## PP_1212 – Conserved domain protein, Pseudomonas putida [Q88NJ5]

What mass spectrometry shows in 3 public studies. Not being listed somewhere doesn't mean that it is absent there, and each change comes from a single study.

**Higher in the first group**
  p-coumarate added to D-alanine and L-malate vs D-alanine and L-malate alone [engineered Pseudomonas putida KT2440 strain grown in M9 minimal medium]: 1.8-fold (n=3)

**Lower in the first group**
  evolved strain LSM1 vs parental strain JE3692, both in high sugar mixture medium [cells of engineered Pseudomonas putida KT2440 strains]: quantified only in Parental sugar mix (n=4)
  24 h vs 8 h in deepwell plates [Pseudomonas putida KT2440 engineered strain 2595]: quantified only in deepwell 8 h (n=3)
  48 h vs 8 h in deepwell plates [Pseudomonas putida KT2440 engineered strain 2595]: quantified only in deepwell 8 h (n=3)
  24 h vs 8 h in tubes [Pseudomonas putida KT2440 engineered strain 2595]: quantified only in tube 8 h (n=3)
  48 h vs 8 h in tubes [Pseudomonas putida KT2440 engineered strain 2595]: quantified only in tube 8 h (n=3)